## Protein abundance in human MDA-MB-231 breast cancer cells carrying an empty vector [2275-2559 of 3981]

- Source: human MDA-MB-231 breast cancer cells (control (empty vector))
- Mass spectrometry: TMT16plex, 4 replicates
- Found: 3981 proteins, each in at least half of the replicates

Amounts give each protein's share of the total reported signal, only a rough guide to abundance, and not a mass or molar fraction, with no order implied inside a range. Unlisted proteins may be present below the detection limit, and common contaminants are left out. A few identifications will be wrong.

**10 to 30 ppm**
gene	description
AAAS	Aladin
ABHD11	sn-1-specific diacylglycerol lipase ABHD11
ABI1	Abl interactor 1
ABRACL	Costars family protein ABRACL
ACBD3	Golgi resident protein GCP60
ACOX1	Peroxisomal acyl-coenzyme A oxidase 1
ACSL1	Long-chain-fatty-acid--CoA ligase 1
ACTBL2	Beta-actin-like protein 2
AFG2B	ATPase family gene 2 protein homolog B
ALG5	Dolichyl-phosphate beta-glucosyltransferase
ANKFY1	Rabankyrin-5
ANTXR2	Anthrax toxin receptor 2
AP2S1	AP-2 complex subunit sigma
AP3S1	AP-3 complex subunit sigma-1
APBB1IP	Amyloid beta A4 precursor protein-binding family B member 1-interacting protein
APLP2	Amyloid beta precursor like protein 2
ARFGEF2	Brefeldin A-inhibited guanine nucleotide-exchange protein 2
ARHGEF10	Rho guanine nucleotide exchange factor 10
ARHGEF28	Rho guanine nucleotide exchange factor 28
ASCC3	Activating signal cointegrator 1 complex subunit 3
AURKB	Aurora kinase B
BABAM2	BRISC and BRCA1-A complex member 2
BAG5	BAG family molecular chaperone regulator 5
BAIAP2	BAR/IMD domain-containing adapter protein 2
BCAT2	Branched-chain-amino-acid aminotransferase, mitochondrial
BCL10	B-cell lymphoma/leukemia 10
BDH1	D-beta-hydroxybutyrate dehydrogenase, mitochondrial
BIN1	Myc box-dependent-interacting protein 1
BMI1	Polycomb complex protein BMI-1
C1orf52	UPF0690 protein C1orf52
C8orf33	UPF0488 protein C8orf33
CASP3	Caspase-3
CCDC86	Coiled-coil domain-containing protein 86
CD55	Complement decay-accelerating factor
CDK7	Cyclin-dependent kinase 7
CENPF	Centromere protein F
CERS2	Ceramide synthase 2
CFAP20	Cilia- and flagella-associated protein 20
CHID1	Chitinase domain-containing protein 1
CHMP2A	Charged multivesicular body protein 2a
CHP1	Calcineurin B homologous protein 1
CHUK	Inhibitor of nuclear factor kappa-B kinase subunit alpha
CNPY3	Protein canopy homolog 3
COX7A2	Cytochrome c oxidase subunit 7A2, mitochondrial
CTBP1	C-terminal-binding protein 1
CYP51A1	Lanosterol 14-alpha demethylase
DAD1	Dolichyl-diphosphooligosaccharide--protein glycosyltransferase subunit DAD1
DBR1	Lariat debranching enzyme
DCAF1	DDB1- and CUL4-associated factor 1
DCAF8	DDB1- and CUL4-associated factor 8
DDX23	Probable ATP-dependent RNA helicase DDX23
DIAPH3	Protein diaphanous homolog 3
DIS3L2	DIS3-like exonuclease 2
DNAAF10	Dynein axonemal assembly factor 10
DOCK7	Dedicator of cytokinesis protein 7
DPH5	Diphthine methyl ester synthase
DPY30	Protein dpy-30 homolog
DTD1	D-aminoacyl-tRNA deacylase 1
DUSP23	Dual specificity protein phosphatase 23
DYNLT1	Dynein light chain Tctex-type 1
ECE1	Endothelin-converting enzyme 1
ECHDC1	Ethylmalonyl-CoA decarboxylase
ECI1	Enoyl-CoA delta isomerase 1, mitochondrial
ECI2	Enoyl-CoA delta isomerase 2
ECT2	Protein ECT2
EIPR1	EARP and GARP complex-interacting protein 1
ELMO2	Engulfment and cell motility protein 2
ELOVL1	Very long chain fatty acid elongase 1
ELP3	Elongator complex protein 3
EMC2	ER membrane protein complex subunit 2
EMC7	Endoplasmic reticulum membrane protein complex subunit 7
EML2	Echinoderm microtubule-associated protein-like 2
ENAH	Protein enabled homolog
EPS15	Epidermal growth factor receptor substrate 15
ERAP1	Endoplasmic reticulum aminopeptidase 1
ERI1	3'-5' exoribonuclease 1
ETHE1	Persulfide dioxygenase ETHE1, mitochondrial
FLOT2	Flotillin-2
FN3KRP	Ketosamine-3-kinase
FNBP1	Formin-binding protein 1
FRG1	Protein FRG1
FRYL	Protein furry homolog-like
GABPA	GA-binding protein alpha chain
GCFC2	Intron Large complex component GCFC2
GGA1	ADP-ribosylation factor-binding protein GGA1
GID8	Glucose-induced degradation protein 8 homolog
GLG1	Golgi apparatus protein 1
GNA11	Guanine nucleotide-binding protein subunit alpha-11
GNL3L	Guanine nucleotide-binding protein-like 3-like protein
GNS	N-acetylglucosamine-6-sulfatase
GPHN	Gephyrin
GPX4	Phospholipid hydroperoxide glutathione peroxidase GPX4
GSK3A	Glycogen synthase kinase-3 alpha
GTF2A1	Transcription initiation factor IIA subunit 1
GTF2E1	General transcription factor IIE subunit 1
GTF2E2	Transcription initiation factor IIE subunit beta
GTF2H1	General transcription factor IIH subunit 1
GTF2H2	General transcription factor IIH subunit 2
GTF2H4	General transcription factor IIH subunit 4
GTPBP1	GTP-binding protein 1
HCCS	Holocytochrome c-type synthase
HDDC2	5'-deoxynucleotidase HDDC2
HMOX2	Heme oxygenase 2
HNRNPLL	Heterogeneous nuclear ribonucleoprotein L-like
HTRA2	Serine protease HTRA2, mitochondrial
IGFBP7	Insulin-like growth factor-binding protein 7
ILVBL	2-hydroxyacyl-CoA lyase 2
IMP4	U3 small nucleolar ribonucleoprotein protein IMP4
IPO8	Importin-8
IQGAP3	Ras GTPase-activating-like protein IQGAP3
IWS1	Protein IWS1 homolog
KAT7	Histone acetyltransferase KAT7
KHDRBS3	KH domain-containing, RNA-binding, signal transduction-associated protein 3
KIF20A	Kinesin-like protein KIF20A
LIMCH1	LIM and calponin homology domains-containing protein 1
LPCAT1	Lysophosphatidylcholine acyltransferase 1
LPXN	Leupaxin
LSM14B	Protein LSM14 homolog B
LSM8	U6 snRNA-associated Sm-like protein LSm8
LTV1	Protein LTV1 homolog
M6PR	Cation-dependent mannose-6-phosphate receptor
MAP1LC3B	Microtubule-associated protein 1 light chain 3 beta
MAP1S	Microtubule-associated protein 1S
MAPKAPK3	MAP kinase-activated protein kinase 3
MCRIP1	Mapk-regulated corepressor-interacting protein 1
METTL5	rRNA N(6)-adenosine-methyltransferase METTL5
MKI67	Proliferation marker protein Ki-67
MLEC	Malectin
MNAT1	CDK-activating kinase assembly factor MAT1
MRPL13	Large ribosomal subunit protein uL13m
MRPL19	Large ribosomal subunit protein bL19m
MRPL43	Large ribosomal subunit protein mL43
MRPL50	Large ribosomal subunit protein mL50
MRPS26	Small ribosomal subunit protein mS26
MRPS28	Small ribosomal subunit protein bS1m
MRPS31	Small ribosomal subunit protein mS31
MRPS35	Small ribosomal subunit protein mS35
MVD	Diphosphomevalonate decarboxylase
MYO6	Unconventional myosin-VI
NAA20	N-alpha-acetyltransferase 20
NCOR1	Nuclear receptor corepressor 1
NDUFA13	NADH dehydrogenase [ubiquinone] 1 alpha subcomplex subunit 13
NECAP2	Adaptin ear-binding coat-associated protein 2
NFYB	Nuclear transcription factor Y subunit beta
NIF3L1	NIF3-like protein 1
NOL3	Nucleolar protein 3
NOL9	Polynucleotide 5'-hydroxyl-kinase NOL9
NR2F2	COUP transcription factor 2
NRP1	Neuropilin-1
NT5C2	Cytosolic purine 5'-nucleotidase
NT5C3A	Cytosolic 5'-nucleotidase 3A
NUDT3	Diphosphoinositol polyphosphate phosphohydrolase 1
NUP35	Nucleoporin NUP35
NUP58	Nucleoporin p58/p45
OARD1	ADP-ribose glycohydrolase OARD1
PACSIN3	Protein kinase C and casein kinase substrate in neurons protein 3
PAK4	Serine/threonine-protein kinase PAK 4
PCLAF	PCNA-associated factor
PDCD2L	Programmed cell death protein 2-like
PDPR	Pyruvate dehydrogenase phosphatase regulatory subunit, mitochondrial
PELO	Protein pelota homolog
PGRMC2	Membrane-associated progesterone receptor component 2
PIP4K2A	Phosphatidylinositol 5-phosphate 4-kinase type-2 alpha
PLAUR	Urokinase plasminogen activator surface receptor
PLP2	Proteolipid protein 2
PLPBP	Pyridoxal phosphate homeostasis protein
PMM2	Phosphomannomutase 2
POLE3	DNA polymerase epsilon subunit 3
POLR2G	DNA-directed RNA polymerase II subunit RPB7
POLR2I	DNA-directed RNA polymerase II subunit RPB9
POLR3C	DNA-directed RNA polymerase III subunit RPC3
PPIL4	Peptidyl-prolyl cis-trans isomerase-like 4
PPM1B	Protein phosphatase 1B
PPP1R10	Serine/threonine-protein phosphatase 1 regulatory subunit 10
PPP2R5E	Serine/threonine-protein phosphatase 2A 56 kDa regulatory subunit epsilon isoform
PPP4R2	Serine/threonine-protein phosphatase 4 regulatory subunit 2
PQBP1	Polyglutamine-binding protein 1
PRKAA1	5'-AMP-activated protein kinase catalytic subunit alpha-1
PRKCD	Protein kinase C delta type
PRKRA	Interferon-inducible double-stranded RNA-dependent protein kinase activator A
PRPS1	Ribose-phosphate pyrophosphokinase 1
PRPS2	Ribose-phosphate pyrophosphokinase 2
PTGES2	Prostaglandin E synthase 2
PTGR2	Prostaglandin reductase 2
PURA	Transcriptional activator protein Pur-alpha
PURB	Transcriptional regulator protein Pur-beta
PVR	Poliovirus receptor
PYCR1	Pyrroline-5-carboxylate reductase 1, mitochondrial
Q6ZSR9	Uncharacterized protein FLJ45252
QDPR	Dihydropteridine reductase
QSER1	Glutamine and serine-rich protein 1
QSOX2	Sulfhydryl oxidase 2
QTRT1	Queuine tRNA-ribosyltransferase catalytic subunit 1
RAB2A	Ras-related protein Rab-2A
RAB35	Ras-related protein Rab-35
RABEP1	Rab GTPase-binding effector protein 1
RABGGTA	Geranylgeranyl transferase type-2 subunit alpha
RABL3	Rab-like protein 3
RAC2	Ras-related C3 botulinum toxin substrate 2
RAD18	E3 ubiquitin-protein ligase RAD18
RAD21	Double-strand-break repair protein rad21 homolog
RASA1	Ras GTPase-activating protein 1
RASAL2	Ras GTPase-activating protein nGAP
RBBP5	Retinoblastoma-binding protein 5
RBM19	Probable RNA-binding protein 19
RBM28	RNA-binding protein 28
RBMXL1	RNA binding motif protein, X-linked-like-1
RBPJ	Recombining binding protein suppressor of hairless
REPS1	RalBP1-associated Eps domain-containing protein 1
RHOC	Rho-related GTP-binding protein RhoC
RIMOC1	RAB7A-interacting MON1-CCZ1 complex subunit 1
RIOX1	Ribosomal oxygenase 1
RPRD2	Regulation of nuclear pre-mRNA domain-containing protein 2
RRP7A	Ribosomal RNA-processing protein 7 homolog A
SACM1L	Phosphatidylinositol-3-phosphatase SAC1
SCAF1	Splicing factor, arginine/serine-rich 19
SCPEP1	Retinoid-inducible serine carboxypeptidase
SDF2	Stromal cell-derived factor 2
SEC16A	Protein transport protein Sec16A
SEC24D	Protein transport protein Sec24D
SEC62	Translocation protein SEC62
SERPINB8	Serpin B8
SFSWAP	Splicing factor, suppressor of white-apricot homolog
SHC1	SHC-transforming protein 1
SLAIN2	SLAIN motif-containing protein 2
SLC25A13	Electrogenic aspartate/glutamate antiporter SLC25A13, mitochondrial
SLC39A7	Zinc transporter SLC39A7
SMAD4	Mothers against decapentaplegic homolog 4
SMARCE1	SWI/SNF-related matrix-associated actin-dependent regulator of chromatin subfamily E member 1
SMN1	Survival motor neuron protein
SMNDC1	Survival of motor neuron-related-splicing factor 30
SNAP29	Synaptosomal-associated protein 29
SNX27	Sorting nexin-27
SPAG5	Sperm-associated antigen 5
SRA1	Steroid receptor RNA activator 1
SRP19	Signal recognition particle 19 kDa protein
STAG1	Cohesin subunit SA-1
STK38	Serine/threonine-protein kinase 38
STK39	STE20/SPS1-related proline-alanine-rich protein kinase
STRN	Striatin
STXBP2	Syntaxin-binding protein 2
SUN1	SUN domain-containing protein 1
SURF6	Surfeit locus protein 6
SZRD1	SUZ RNA-binding domain-containing
TAB1	TGF-beta-activated kinase 1 and MAP3K7-binding protein 1
TBCC	Tubulin-specific chaperone C
TBL2	Transducin beta-like protein 2
TFB2M	Dimethyladenosine transferase 2, mitochondrial
THBS1	Thrombospondin-1
TIMM10	Mitochondrial import inner membrane translocase subunit Tim10
TIMM8B	Mitochondrial import inner membrane translocase subunit Tim8 B
TKFC	Triokinase/FMN cyclase
TMCO1	Calcium load-activated calcium channel
TMEM263	Transmembrane protein 263
TOMM22	Mitochondrial import receptor subunit TOM22 homolog
TOR1AIP2	Torsin-1A-interacting protein 2
TP53I3	Quinone oxidoreductase PIG3
TPM1	Tropomyosin alpha-1 chain
TRIP11	Thyroid receptor-interacting protein 11
TRIP6	Thyroid receptor-interacting protein 6
TRNT1	CCA tRNA nucleotidyltransferase 1, mitochondrial
TUBGCP3	Gamma-tubulin complex component 3
UBE2H	Ubiquitin-conjugating enzyme E2 H
UBE2L6	Ubiquitin/ISG15-conjugating enzyme E2 L6
UBE2Z	Ubiquitin-conjugating enzyme E2 Z
URB2	Unhealthy ribosome biogenesis protein 2 homolog
URI1	Unconventional prefoldin RPB5 interactor 1
UTP3	Something about silencing protein 10
VAV2	Guanine nucleotide exchange factor VAV2
VPS28	Vacuolar protein sorting-associated protein 28 homolog
WASHC5	WASH complex subunit 5
WDR33	pre-mRNA 3' end processing protein WDR33
WDR44	WD repeat-containing protein 44
WDR45B	WD repeat domain phosphoinositide-interacting protein 3
WRAP53	Telomerase Cajal body protein 1
XRCC4	DNA repair protein XRCC4
YIPF5	Protein YIPF5
YJU2	Splicing factor YJU2
YME1L1	ATP-dependent zinc metalloprotease YME1L1
YRDC	Threonylcarbamoyl-AMP synthase
YTHDF2	YTH domain-containing family protein 2
YTHDF3	YTH domain-containing family protein 3
ZC3H18	Zinc finger CCCH domain-containing protein 18
ZCCHC8	Zinc finger CCHC domain-containing protein 8
ZNF326	DBIRD complex subunit ZNF326